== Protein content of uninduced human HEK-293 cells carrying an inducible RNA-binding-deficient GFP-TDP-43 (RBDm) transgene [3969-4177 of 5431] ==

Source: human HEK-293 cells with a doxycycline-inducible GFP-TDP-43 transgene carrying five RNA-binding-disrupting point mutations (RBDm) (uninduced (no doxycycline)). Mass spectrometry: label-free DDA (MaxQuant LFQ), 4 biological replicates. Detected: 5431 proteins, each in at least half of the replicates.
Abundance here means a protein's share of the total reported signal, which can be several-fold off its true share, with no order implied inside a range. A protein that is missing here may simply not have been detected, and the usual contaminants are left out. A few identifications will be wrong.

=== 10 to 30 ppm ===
- AAK1, AP2-associated protein kinase 1
- ACBD6, Acyl-CoA-binding domain-containing protein 6
- ACP2, Lysosomal acid phosphatase
- ACSF2, Medium-chain acyl-CoA ligase ACSF2, mitochondrial
- ADD2, Beta-adducin
- AP1S2, AP-1 complex subunit sigma-2
- ARF6, ADP-ribosylation factor 6
- ARHGAP35, Rho GTPase-activating protein 35
- ARID1B, AT-rich interactive domain-containing protein 1B
- ARRB2, Beta-arrestin-2
- ATG9A, Autophagy-related protein 9A
- ATXN3, Ataxin-3
- B3GAT3, Galactosylgalactosylxylosylprotein 3-beta-glucuronosyltransferase 3
- BAG1, BAG family molecular chaperone regulator 1
- CASP2, Caspase-2
- CAVIN1, Caveolae-associated protein 1
- CBX2, Chromobox protein homolog 2
- CCNB2, G2/mitotic-specific cyclin-B2
- CCP110, Centriolar coiled-coil protein of 110 kDa
- CDC23, Cell division cycle protein 23 homolog
- CDC42BPB, Serine/threonine-protein kinase MRCK beta
- CDIPT, CDP-diacylglycerol--inositol 3-phosphatidyltransferase
- CENPC, Centromere protein C
- CEP250, Centrosome-associated protein CEP250
- CETN3, Centrin-3
- CHUK, Inhibitor of nuclear factor kappa-B kinase subunit alpha
- CNOT4, CCR4-NOT transcription complex subunit 4
- CNOT8, CCR4-NOT transcription complex subunit 8
- COQ9, Ubiquinone biosynthesis protein COQ9, mitochondrial
- DACH1, Dachshund homolog 1
- DCTN6, Dynactin subunit 6
- DGKE, Diacylglycerol kinase epsilon
- DIAPH3, Protein diaphanous homolog 3
- DNAAF2, Protein kintoun
- DTNA/DTNB, Dystrobrevin alpha
- ECT2, Protein ECT2
- ENDOG, Endonuclease G, mitochondrial
- ETHE1, Persulfide dioxygenase ETHE1, mitochondrial
- GPATCH1, G patch domain-containing protein 1
- HAUS7, HAUS augmin-like complex subunit 7
- HEATR5B, HEAT repeat-containing protein 5B
- HEATR6, HEAT repeat-containing protein 6
- HSPA13, Heat shock 70 kDa protein 13
- IQSEC1, IQ motif and SEC7 domain-containing protein 1
- IVNS1ABP, Influenza virus NS1A-binding protein
- KIF3B, Kinesin-like protein KIF3B
- MAEA, E3 ubiquitin-protein transferase MAEA
- MAP2K7, Dual specificity mitogen-activated protein kinase kinase 7
- MED12, Mediator of RNA polymerase II transcription subunit 12
- MLST8, Target of rapamycin complex subunit LST8
- MRPL27, Large ribosomal subunit protein bL27m
- MRPL34, Large ribosomal subunit protein bL34m
- MRPL51, Large ribosomal subunit protein mL51
- MVB12A, Multivesicular body subunit 12A
- MVD, Diphosphomevalonate decarboxylase
- NCOA6, Nuclear receptor coactivator 6
- NCOR2, Nuclear receptor corepressor 2
- NF2, Merlin
- NFKB2, Nuclear factor NF-kappa-B p100 subunit
- NRDE2, Nuclear exosome regulator NRDE2
- NSMCE1, Non-structural maintenance of chromosomes element 1 homolog
- NTHL1, Endonuclease III-like protein 1
- OTUD7B, OTU domain-containing protein 7B
- P3H4, Endoplasmic reticulum protein SC65
- PARP2, Poly [ADP-ribose] polymerase 2
- PDCL, Phosducin-like protein
- PDZD11, PDZ domain-containing protein 11
- PDZD8, PDZ domain-containing protein 8
- PIK3C2A, Phosphatidylinositol 4-phosphate 3-kinase C2 domain-containing subunit alpha
- PNMA2, Paraneoplastic antigen Ma2
- POLG, DNA polymerase subunit gamma-1
- POLR2L, DNA-directed RNA polymerases I, II, and III subunit RPABC5
- PRMT7, Protein arginine N-methyltransferase 7
- PRORP, Mitochondrial ribonuclease P catalytic subunit
- PSTPIP2, Proline-serine-threonine phosphatase-interacting protein 2
- QRSL1, Glutamyl-tRNA(Gln) amidotransferase subunit A, mitochondrial
- RAB5B, Ras-related protein Rab-5B
- RAD51C, DNA repair protein RAD51 homolog 3
- RALBP1, RalA-binding protein 1
- RBM4B, RNA-binding protein 4B
- RBPJ, Recombining binding protein suppressor of hairless
- RHOC, Rho-related GTP-binding protein RhoC
- RNPC3, RNA-binding region-containing protein 3
- SAR1B, Small COPII coat GTPase SAR1B
- SCAF1, Splicing factor, arginine/serine-rich 19
- SEPHS2, Selenide, water dikinase 2
- SHCBP1, SHC SH2 domain-binding protein 1
- SHPK, Sedoheptulokinase
- SIN3B, Paired amphipathic helix protein Sin3b
- SIRT5, NAD-dependent protein deacylase sirtuin-5, mitochondrial
- SLC30A9, Proton-coupled zinc antiporter SLC30A9, mitochondrial
- SMPDL3B, Acid sphingomyelinase-like phosphodiesterase 3b
- SNRNP27, U4/U6.U5 small nuclear ribonucleoprotein 27 kDa protein
- SNX17, Sorting nexin-17
- SRC, Proto-oncogene tyrosine-protein kinase Src
- STXBP2, Syntaxin-binding protein 2
- TAF9B, Transcription initiation factor TFIID subunit 9B
- TARBP2, RISC-loading complex subunit TARBP2
- TPRKB, EKC/KEOPS complex subunit TPRKB
- TRIM56, E3 ubiquitin-protein ligase TRIM56
- UIMC1, BRCA1-A complex subunit RAP80
- VARS2, Valine--tRNA ligase, mitochondrial
- WASH3P/WASH2P/WASHC1, Putative WAS protein family homolog 3
- ZCRB1, Zinc finger CCHC-type and RNA-binding motif-containing protein 1
- ZNF24, Zinc finger protein 24
- ZNF609, Zinc finger protein 609
- ZWINT, Outer kinetochore KNL1 complex subunit ZWINT

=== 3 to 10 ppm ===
- AFG2B, ATPase family gene 2 protein homolog B
- ALG1, Chitobiosyldiphosphodolichol beta-mannosyltransferase
- ALG13, UDP-N-acetylglucosamine transferase subunit ALG13
- ANKRD52, Serine/threonine-protein phosphatase 6 regulatory ankyrin repeat subunit C
- APBB1, Amyloid beta precursor protein binding family B member 1
- ARHGAP8, Rho GTPase-activating protein 8
- ARMC10, Armadillo repeat-containing protein 10
- ATG2B, Autophagy-related protein 2 homolog B
- ATP2B3/ATP2B2, Plasma membrane calcium-transporting ATPase 3
- ATP2B4, Plasma membrane calcium-transporting ATPase 4
- BMI1, Polycomb complex protein BMI-1
- BUD13, BUD13 homolog
- C1orf52, UPF0690 protein C1orf52
- C2orf49, Ashwin
- CCDC88A, Girdin
- CD46, Membrane cofactor protein
- CDK5RAP2, CDK5 regulatory subunit-associated protein 2
- CEP350, Centrosome-associated protein 350
- CNOT7, CCR4-NOT transcription complex subunit 7
- CNTN1, Contactin-1
- COG5, Conserved oligomeric Golgi complex subunit 5
- CTSA, Lysosomal protective protein
- DCP1B, mRNA-decapping enzyme 1B
- DLG3, Disks large homolog 3
- DNPH1, 5-hydroxymethyl-dUMP N-hydrolase
- EIF4EBP1, Eukaryotic translation initiation factor 4E-binding protein 1
- EML1, Echinoderm microtubule-associated protein-like 1
- FOXP1, Forkhead box protein P1
- FRA10AC1, Protein FRA10AC1
- GCC1, GRIP and coiled-coil domain-containing protein 1
- GNPAT, Dihydroxyacetone phosphate acyltransferase
- GOLGA7, Golgin subfamily A member 7
- HERC5, E3 ISG15--protein ligase HERC5
- HOXB9, Homeobox protein Hox-B9
- HSD17B7, 3-keto-steroid reductase/17-beta-hydroxysteroid dehydrogenase 7
- IMP4, U3 small nucleolar ribonucleoprotein protein IMP4
- INPP1, Inositol polyphosphate 1-phosphatase
- INTS1, Integrator complex subunit 1
- KCTD3, BTB/POZ domain-containing protein KCTD3
- KDM5C, Lysine-specific demethylase 5C
- KIF18B, Kinesin-like protein KIF18B
- LAMA5, Laminin subunit alpha-5
- LATS1, Serine/threonine-protein kinase LATS1
- LRCH2, Leucine-rich repeat and calponin homology domain-containing protein 2
- MAP1A, Microtubule-associated protein 1A
- MED15, Mediator of RNA polymerase II transcription subunit 15
- MED22, Mediator of RNA polymerase II transcription subunit 22
- MTMR12, Myotubularin-related protein 12
- NCS1, Neuronal calcium sensor 1
- NECAP2, Adaptin ear-binding coat-associated protein 2
- NEDD4L, E3 ubiquitin-protein ligase NEDD4-like
- NSUN4, 5-cytosine rRNA methyltransferase NSUN4
- NUB1, NEDD8 ultimate buster 1
- ODR4, Protein odr-4 homolog
- PDPK1, 3-phosphoinositide-dependent protein kinase 1
- PIK3R2, Phosphatidylinositol 3-kinase regulatory subunit beta
- PIP4K2A, Phosphatidylinositol 5-phosphate 4-kinase type-2 alpha
- PIP5K1A, Phosphatidylinositol 4-phosphate 5-kinase type-1 alpha
- PLCB3, 1-phosphatidylinositol 4,5-bisphosphate phosphodiesterase beta-3
- POMK, Protein O-mannose kinase
- PPM1B, Protein phosphatase 1B
- PVR, Poliovirus receptor
- PYGO2, Pygopus homolog 2
- R3HCC1, R3H and coiled-coil domain-containing protein 1
- RAB3D, Ras-related protein Rab-3D
- RABEPK, Rab9 effector protein with kelch motifs
- RABIF, Guanine nucleotide exchange factor MSS4
- RBM7, RNA-binding protein 7
- REPIN1, DNA-binding protein REPIN1
- RFX5, DNA-binding protein RFX5
- RHOT1, Mitochondrial Rho GTPase 1
- RMND5A, E3 ubiquitin-protein transferase RMND5A
- RPS6KA5, Ribosomal protein S6 kinase alpha-5
- RPUSD3, Mitochondrial mRNA pseudouridine synthase RPUSD3
- RWDD1, RWD domain-containing protein 1
- SAMD1, Sterile alpha motif domain-containing protein 1
- SEC11A, Signal peptidase complex catalytic subunit SEC11A
- SENP1, Sentrin-specific protease 1
- SETX, Probable helicase senataxin
- SFT2D3, Vesicle transport protein SFT2C
- SLC30A1, Proton-coupled zinc antiporter SLC30A1
- SNX25, Sorting nexin-25
- SOS1, Son of sevenless homolog 1
- STK10, Serine/threonine-protein kinase 10
- STK24, Serine/threonine-protein kinase 24
- SWAP70, Switch-associated protein 70
- TBC1D24, TBC1 domain family member 24
- TCF3, Transcription factor E2-alpha
- TFDP1, Transcription factor Dp-1
- TMEM192, Transmembrane protein 192
- TOP3A, DNA topoisomerase 3-alpha
- TOR1B, Torsin-1B
- TRIM65, E3 ubiquitin-protein ligase TRIM65
- TSEN54, tRNA-splicing endonuclease subunit Sen54
- TTC38, Tetratricopeptide repeat protein 38
- USP22, Ubiquitin carboxyl-terminal hydrolase 22
- VPS37B, Vacuolar protein sorting-associated protein 37B
- ZCCHC17, Zinc finger CCHC domain-containing protein 17
- ZNF146, Zinc finger protein OZF
- ZNF330, Zinc finger protein 330
- ZNF346, Zinc finger protein 346
- ZNHIT3, Zinc finger HIT domain-containing protein 3